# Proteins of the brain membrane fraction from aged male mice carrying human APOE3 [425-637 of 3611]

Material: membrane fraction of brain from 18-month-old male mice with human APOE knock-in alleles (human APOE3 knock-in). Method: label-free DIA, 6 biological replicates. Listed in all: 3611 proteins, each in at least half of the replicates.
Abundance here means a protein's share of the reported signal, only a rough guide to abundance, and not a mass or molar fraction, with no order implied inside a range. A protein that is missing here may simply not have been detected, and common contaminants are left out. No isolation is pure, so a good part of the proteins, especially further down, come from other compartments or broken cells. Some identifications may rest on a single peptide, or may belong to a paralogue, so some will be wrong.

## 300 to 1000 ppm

| gene name | protein | usual location |
| --- | --- | --- |
| Actr1a | Alpha-centractin | cytoplasm and cytoskeleton |
| Actr2 | Actin-related protein 2 | cytoplasm and cytoskeleton |
| Adam22 | Disintegrin and metalloproteinase domain-containing protein 22 | cell membrane and cell projection |
| Adam23 | Disintegrin and metalloproteinase domain-containing protein 23 | cell membrane and secreted |
| Arpc1a | Actin-related protein 2/3 complex subunit 1A | cytoplasm and cytoskeleton |
| Arpc2 | Actin-related protein 2/3 complex subunit 2 | cytoplasm and cytoskeleton |
| Arpc3 | Actin-related protein 2/3 complex subunit 3 | cytoplasm and cytoskeleton |
| Arpc5l | Actin-related protein 2/3 complex subunit 5-like protein | cytoplasm and cytoskeleton |
| Atp6ap1 | V-type proton ATPase subunit S1 | endoplasmic reticulum and cytoplasmic vesicle |
| Atp6v1f | V-type proton ATPase subunit F | cytoplasmic vesicle and secretory vesicle |
| Bcas1 | Breast carcinoma-amplified sequence 1 homolog | cytoplasm |
| Ckap5 | Cytoskeleton-associated protein 5 | cytoplasm and cytoskeleton |
| Cnrip1 | CB1 cannabinoid receptor-interacting protein 1 |  |
| Cntnap1 | Contactin-associated protein 1 | membrane and cell junction |
| Coro2b | Coronin-2B | cytoplasm and cytoskeleton |
| Cox7a2 | Cytochrome c oxidase subunit 7A2, mitochondrial | mitochondrion |
| Cyfip2 | Cytoplasmic FMR1-interacting protein 2 | cytoplasm and nucleus |
| Dbn1 | Drebrin | cytoplasm and cell projection |
| Dnm2 | Dynamin-2 | cytoplasm and cytoskeleton |
| Dynll2 | Dynein light chain 2, cytoplasmic | cytoplasm and cytoskeleton |
| Eif4a2 | Eukaryotic initiation factor 4A-II |  |
| Epb41l1 | Band 4.1-like protein 1 | cytoplasm and cytoskeleton |
| Etfa | Electron transfer flavoprotein subunit alpha, mitochondrial | mitochondrion |
| Gatd3 | Glutamine amidotransferase-like class 1 domain-containing protein 3, mitochondrial | mitochondrion |
| Gdap1 | Ganglioside-induced differentiation-associated protein 1 | mitochondrion and cytoplasm |
| Gna13 | Guanine nucleotide-binding protein subunit alpha-13 | membrane and melanosome |
| Grm3 | Metabotropic glutamate receptor 3 | cell membrane |
| H2az1 | Histone H2A.Z | nucleus and chromosome |
| H2bc21 | Histone H2B type 2-E | nucleus and chromosome |
| Hapln2 | Hyaluronan and proteoglycan link protein 2 | secreted and extracellular space |
| Hepacam | Hepatic and glial cell adhesion molecule | cytoplasm and cell membrane |
| Hsd17b10 | 3-hydroxyacyl-CoA dehydrogenase type-2 | mitochondrion |
| Lamb2 | Laminin subunit beta-2 | secreted and extracellular space |
| Lasp1 | LIM and SH3 domain protein 1 | cytoplasm and cell cortex |
| Ldha | L-lactate dehydrogenase A chain | cytoplasm |
| Lgi3 | Leucine-rich repeat LGI family member 3 | secreted and cytoplasmic vesicle |
| Lmna | Prelamin-A/C | nucleus and nucleoplasm |
| Maoa | Amine oxidase [flavin-containing] A | mitochondrion |
| Mtnd4 | NADH-ubiquinone oxidoreductase chain 4 | mitochondrion |
| Myl12b | Myosin regulatory light chain 12B |  |
| Myl6 | Myosin light polypeptide 6 |  |
| Necap1 | Adaptin ear-binding coat-associated protein 1 | cytoplasmic vesicle and clathrin-coated vesicle membrane |
| Pacsin1 | Protein kinase C and casein kinase substrate in neurons protein 1 | cytoplasm and cell projection |
| Pafah1b2 | Platelet-activating factor acetylhydrolase IB subunit alpha2 | cytoplasm |
| Pc | Pyruvate carboxylase, mitochondrial | mitochondrion |
| Pdhx | Pyruvate dehydrogenase protein X component, mitochondrial | mitochondrion |
| Pdia3 | Protein disulfide-isomerase A3 | endoplasmic reticulum and melanosome |
| Phgdh | D-3-phosphoglycerate dehydrogenase |  |
| Prdx6 | Peroxiredoxin-6 | cytoplasm and lysosome |
| Prrt2 | Proline-rich transmembrane protein 2 | cell membrane and presynaptic cell membrane |
| Prxl2a | Peroxiredoxin-like 2A | cytoplasm and secreted |
| Psip1 | PC4 and SFRS1-interacting protein | nucleus |
| Pura | Transcriptional activator protein Pur-alpha | nucleus |
| Rab3d | Ras-related protein Rab-3D | cell membrane |
| Rab6b | Ras-related protein Rab-6B | Golgi and endoplasmic reticulum |
| Rph3a | Rabphilin-3A | cytoplasmic vesicle and secretory vesicle |
| Rpl13 | Large ribosomal subunit protein eL13 | cytoplasm |
| Rpl27a | Large ribosomal subunit protein uL15 | cytoplasm |
| Samm50 | Sorting and assembly machinery component 50 homolog | mitochondrion and cytoplasm |
| Scamp5 | Secretory carrier-associated membrane protein 5 | cell membrane and Golgi |
| Sfpq | Splicing factor, proline- and glutamine-rich | nucleus and cytoplasm |
| Slc12a2 | Solute carrier family 12 member 2 | basolateral cell membrane |
| Slc30a3 | Probable proton-coupled zinc antiporter SLC30A3 | cytoplasmic vesicle and secretory vesicle |
| Slc32a1 | Vesicular inhibitory amino acid transporter | cytoplasmic vesicle membrane and presynapse |
| Slc44a1 | Choline transporter-like protein 1 | cell membrane and mitochondrion |
| Snca | Alpha-synuclein | cytoplasm and membrane |
| Stip1 | Stress-induced-phosphoprotein 1 | cytoplasm and nucleus |
| Stx12 | Syntaxin-12 | endosome membrane and Golgi |
| Synpo | Synaptopodin | cytoplasm and cytoskeleton |
| Tkt | Transketolase |  |
| Ttyh1 | Protein tweety homolog 1 | cell membrane |
| Uba1 | Ubiquitin-like modifier-activating enzyme 1 | cytoplasm and mitochondrion |
| Vcp | Transitional endoplasmic reticulum ATPase | cytoplasm and cytosol |
| Ywhah | 14-3-3 protein eta | cytoplasm |

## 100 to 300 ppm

| gene | protein name | usual location |
| --- | --- | --- |
| Acsl6 | Long-chain-fatty-acid--CoA ligase 6 | mitochondrion and peroxisome |
| Actn4 | Alpha-actinin-4 | nucleus and cytoplasm |
| Actr1b | Beta-centractin | cytoplasm and cytoskeleton |
| Adcy5 | Adenylate cyclase type 5 | cell membrane and cell projection |
| Add3 | Gamma-adducin | cytoplasm and cytoskeleton |
| Agk | Acylglycerol kinase, mitochondrial | mitochondrion |
| Alb | Albumin | secreted |
| Alcam | CD166 antigen | cell membrane and cell projection |
| Aldh2 | Aldehyde dehydrogenase, mitochondrial | mitochondrion |
| Aldh6a1 | Methylmalonate-semialdehyde/malonate-semialdehyde dehydrogenase [acylating], mitochondrial | mitochondrion |
| Arl6ip5 | PRA1 family protein 3 | endoplasmic reticulum and cell membrane |
| Atl1 | Atlastin-1 | endoplasmic reticulum and Golgi |
| Atp5mj | ATP synthase F(0) complex subunit j, mitochondrial | mitochondrion |
| Atp6v1d | V-type proton ATPase subunit D | membrane and cytoplasmic vesicle |
| Atp6v1g2 | V-type proton ATPase subunit G 2 | melanosome and cytoplasmic vesicle |
| Atp8a1 | Phospholipid-transporting ATPase IA | cytoplasmic vesicle and secretory vesicle |
| C1qbp | Complement component 1 Q subcomponent-binding protein, mitochondrial | mitochondrion and nucleus |
| Cacna2d1 | Voltage-dependent calcium channel subunit alpha-2/delta-1 | membrane and cell membrane |
| Cadps2 | Calcium-dependent secretion activator 2 | cytoplasmic vesicle membrane and synapse |
| Camkv | CaM kinase-like vesicle-associated protein | cell membrane and cytoplasmic vesicle membrane |
| Cct3 | T-complex protein 1 subunit gamma | cytoplasm |
| Cct4 | T-complex protein 1 subunit delta | cytoplasm and melanosome |
| Cct8 | T-complex protein 1 subunit theta | cytoplasm and cytoskeleton |
| Cdh2 | Cadherin-2 | cell membrane and sarcolemma |
| Cdipt | CDP-diacylglycerol--inositol 3-phosphatidyltransferase | endoplasmic reticulum and cell membrane |
| Chchd3 | MICOS complex subunit Mic19 | mitochondrion and cytoplasm |
| Ckmt2 | Creatine kinase S-type, mitochondrial | mitochondrion |
| Clta | Clathrin light chain A | cytoplasmic vesicle membrane and membrane |
| Coro1a | Coronin-1A | cytoplasm and cytoskeleton |
| Cox6a1 | Cytochrome c oxidase subunit 6A1, mitochondrial | mitochondrion |
| Cpne6 | Copine-6 | cytoplasm and cell membrane |
| Cryab | Alpha-crystallin B chain | cytoplasm and cytosol |
| Csrp1 | Cysteine and glycine-rich protein 1 | nucleus |
| Ctnna2 | Catenin alpha-2 | cell membrane and cytoplasm |
| Cttn | Src substrate cortactin | cytoplasm and cytoskeleton |
| Cyb5r3 | NADH-cytochrome b5 reductase 3 | endoplasmic reticulum and mitochondrion |
| Ddx39b | Spliceosome RNA helicase Ddx39b | nucleus and cytoplasm |
| Dlg1 | Disks large homolog 1 | cell membrane and basolateral cell membrane |
| Dlg2 | Disks large homolog 2 | cell membrane and postsynaptic density |
| Dmtn | Dematin | cytoplasm and cytosol |
| Dmxl2 | DmX-like protein 2 | cytoplasmic vesicle and secretory vesicle |
| Dnm1l | Dynamin-1-like protein | cytoplasm and cytosol |
| Dync1li2 | Cytoplasmic dynein 1 light intermediate chain 2 | cytoplasm and cytoskeleton |
| Efhd2 | EF-hand domain-containing protein D2 | membrane raft |
| Erc2 | ERC protein 2 | cytoplasm and synapse |
| Etfb | Electron transfer flavoprotein subunit beta | mitochondrion |
| Fkbp1a | Peptidyl-prolyl cis-trans isomerase FKBP1A | cytoplasm and cytosol |
| Flot1 | Flotillin-1 | cell membrane and endosome |
| Fundc2 | FUN14 domain-containing protein 2 | mitochondrion and nucleus |
| Fxyd6 | FXYD domain-containing ion transport regulator 6 | cell membrane |
| Gda | Guanine deaminase |  |
| Git1 | ARF GTPase-activating protein GIT1 | cytoplasm and presynapse |
| Gk | Glycerol kinase | mitochondrion and nucleus |
| Gnb3 | Guanine nucleotide-binding protein G(I)/G(S)/G(T) subunit beta-3 |  |
| Gng12 | Guanine nucleotide-binding protein G(I)/G(S)/G(O) subunit gamma-12 | cell membrane |
| Gng2 | Guanine nucleotide-binding protein G(I)/G(S)/G(O) subunit gamma-2 | cell membrane |
| Gpx4 | Phospholipid hydroperoxide glutathione peroxidase GPX4 | mitochondrion and cytoplasm |
| Gria2 | Glutamate receptor 2 | cell membrane and postsynaptic cell membrane |
| Hint1 | Adenosine 5'-monophosphoramidase HINT1 | cytoplasm and nucleus |
| Hnrnpl | Heterogeneous nuclear ribonucleoprotein L | nucleus and nucleoplasm |
| Hnrnpm | Heterogeneous nuclear ribonucleoprotein M | nucleus |
| Hspa4 | Heat shock 70 kDa protein 4 | cytoplasm |
| Hspa4l | Heat shock 70 kDa protein 4L | cytoplasm and nucleus |
| Icam5 | Intercellular adhesion molecule 5 | membrane |
| Itpr1 | Inositol 1,4,5-trisphosphate-gated calcium channel ITPR1 | endoplasmic reticulum and cytoplasmic vesicle |
| Kalrn | Kalirin | cytoplasm and cytoskeleton |
| Kcna2 | Potassium voltage-gated channel subfamily A member 2 | cell membrane and membrane |
| L1cam | Neural cell adhesion molecule L1 | cell membrane and cell projection |
| Lancl2 | LanC-like protein 2 | nucleus and cytoplasm |
| Lin7c | Protein lin-7 homolog C | cell membrane and basolateral cell membrane |
| Lrrc57 | Leucine-rich repeat-containing protein 57 | membrane |
| Marcks | Myristoylated alanine-rich C-kinase substrate | cell membrane and cytoplasm |
| Mecp2 | Methyl-CpG-binding protein 2 | nucleus |
| Mgst3 | Glutathione S-transferase 3, mitochondrial | mitochondrion |
| Mpp2 | MAGUK p55 subfamily member 2 | cell projection and dendrite |
| Mtch1 | Mitochondrial carrier homolog 1 | mitochondrion |
| Mtnd1 | NADH-ubiquinone oxidoreductase chain 1 | mitochondrion |
| Myef2 | Myelin expression factor 2 | nucleus |
| Ncald | Neurocalcin-delta |  |
| Ncam2 | Neural cell adhesion molecule 2 | cell membrane |
| Ncdn | Neurochondrin | cytoplasm and cytosol |
| Nckap1 | Nck-associated protein 1 | cell membrane and cell projection |
| Ndrg1 | Protein NDRG1 | cytoplasm and cytosol |
| Ndufa5 | NADH dehydrogenase [ubiquinone] 1 alpha subcomplex subunit 5 | mitochondrion |
| Nherf1 | Na(+)/H(+) exchange regulatory cofactor NHE-RF1 | cytoplasm and apical cell membrane |
| Nlgn2 | Neuroligin-2 | cell membrane and postsynaptic cell membrane |
| Nono | Non-POU domain-containing octamer-binding protein | nucleus and nucleolus |
| Pacs1 | Phosphofurin acidic cluster sorting protein 1 | Golgi |
| Park7 | Parkinson disease protein 7 homolog | cell membrane and cytoplasm |
| Pclo | Protein piccolo | presynaptic active zone |
| Pcp4 | Calmodulin regulator protein PCP4 |  |
| Pfkp | ATP-dependent 6-phosphofructokinase, platelet type | cytoplasm |
| Plcb1 | 1-phosphatidylinositol 4,5-bisphosphate phosphodiesterase beta-1 | nucleus and cytoplasm |
| Ppp1ca | Serine/threonine-protein phosphatase PP1-alpha catalytic subunit | cytoplasm and nucleus |
| Ppp1cb | Serine/threonine-protein phosphatase PP1-beta catalytic subunit | cytoplasm and nucleus |
| Psd3 | PH and SEC7 domain-containing protein 3 | cell membrane and cell projection |
| Psma4 | Proteasome subunit alpha type-4 | cytoplasm and nucleus |
| Pvalb | Parvalbumin alpha |  |
| Pygb | Glycogen phosphorylase, brain form |  |
| Rab27b | Ras-related protein Rab-27B | membrane and late endosome |
| Rab6a | Ras-related protein Rab-6A | Golgi and cytoplasmic vesicle |
| Rap1a | Ras-related protein Rap-1A | cell membrane and cell junction |
| Rap2b | Ras-related protein Rap-2b | recycling endosome membrane |
| Rbmxl1 | RNA binding motif protein, X-linked-like-1 | nucleus |
| Rgs7 | Regulator of G-protein signaling 7 | cytoplasm and cytosol |
| Rhoa | Transforming protein RhoA | cell membrane and cytoplasm |
| Rhog | Rho-related GTP-binding protein RhoG | cell membrane |
| Rpl12 | Large ribosomal subunit protein uL11 | cytoplasm |
| Rpl14 | Large ribosomal subunit protein eL14 | cytoplasm |
| Rpl18 | Large ribosomal subunit protein eL18 | cytoplasm and cytosol |
| Rpl7 | Large ribosomal subunit protein uL30 | cytoplasm |
| Rplp1 | Large ribosomal subunit protein P1 |  |
| Rplp2 | Large ribosomal subunit protein P2 |  |
| Rpn1 | Dolichyl-diphosphooligosaccharide--protein glycosyltransferase subunit 1 | endoplasmic reticulum |
| Rps7 | Small ribosomal subunit protein eS7 | cytoplasm and cytoskeleton |
| Sccpdh | Saccharopine dehydrogenase-like oxidoreductase |  |
| Septin11 | Septin-11 | cytoplasm and cytoskeleton |
| Skp1 | S-phase kinase-associated protein 1 |  |
| Slc2a3 | Solute carrier family 2, facilitated glucose transporter member 3 | cell membrane and perikaryon |
| Slc4a10 | Sodium-driven chloride bicarbonate exchanger | basolateral cell membrane and apical cell membrane |
| Slc6a17 | Sodium-dependent neutral amino acid transporter SLC6A17 | cytoplasmic vesicle and secretory vesicle |
| Snap47 | Synaptosomal-associated protein 47 | endomembrane system and cytoplasm |
| Srcin1 | SRC kinase signaling inhibitor 1 | cytoplasm and cytoskeleton |
| Srsf1 | Serine/arginine-rich splicing factor 1 | cytoplasm and nucleus |
| Srsf7 | Serine/arginine-rich splicing factor 7 | nucleus and cytoplasm |
| Stmn1 | Stathmin | cytoplasm and cytoskeleton |
| Synj1 | Synaptojanin-1 | cytoplasm and perinuclear region |
| Tardbp | TAR DNA-binding protein 43 | nucleus and cytoplasm |
| Tmem33 | Transmembrane protein 33 | endoplasmic reticulum and melanosome |
| Tmpo | Lamina-associated polypeptide 2, isoforms beta/delta/epsilon/gamma | nucleus and chromosome |
| Tollip | Toll-interacting protein | cytoplasm and endosome |
| Tpm1 | Tropomyosin alpha-1 chain | cytoplasm and cytoskeleton |
| Tubal3 | Tubulin alpha chain-like 3 | cytoplasm and cytoskeleton |
| Tubb2b | Tubulin beta-2B chain | cytoplasm and cytoskeleton |
| Txn | Thioredoxin | nucleus and cytoplasm |
| Uggt1 | UDP-glucose:glycoprotein glucosyltransferase 1 | endoplasmic reticulum |
| Vapb | Vesicle-associated membrane protein-associated protein B | endoplasmic reticulum |
| Ywhab | 14-3-3 protein beta/alpha | cytoplasm and melanosome |
| Ywhaq | 14-3-3 protein theta | cytoplasm |